Title: TUBB4A (Tubulin beta chain), Oryctolagus cuniculus [G1U410]

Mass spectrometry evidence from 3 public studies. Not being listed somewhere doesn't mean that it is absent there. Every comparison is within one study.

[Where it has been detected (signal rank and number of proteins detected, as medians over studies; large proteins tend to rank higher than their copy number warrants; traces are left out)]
* heart left ventricle — rank 570 of 4300 (1 study)
* liver (Oryctolagus cuniculus with Rabbit haemorrhagic disease virus) — rank 790 of 1200 (1 study)

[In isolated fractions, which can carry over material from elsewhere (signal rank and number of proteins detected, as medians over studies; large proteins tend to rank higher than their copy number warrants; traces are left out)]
* brain, extracellular vesicles — rank 60 of 1600 (1 study)